Title: trhO, tRNA uridine(34) hydroxylase, Burkholderia cenocepacia

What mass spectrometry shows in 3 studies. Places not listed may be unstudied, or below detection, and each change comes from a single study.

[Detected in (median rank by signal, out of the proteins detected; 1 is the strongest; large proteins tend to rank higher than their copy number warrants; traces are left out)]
• cultured cells — #1300 of 2600 (3 studies, 1200 to 1700)

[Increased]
• pglL deletion vs wild type — Burkholderia cenocepacia K56-2 whole cells grown in LB — 1.8× (n=5)
• OGC deletion vs wild type — Burkholderia cenocepacia K56-2 whole cells grown in LB — 2× (n=5)
• pglL and OGC double deletion vs wild type — Burkholderia cenocepacia K56-2 whole cells grown in LB — 1.9× (n=5)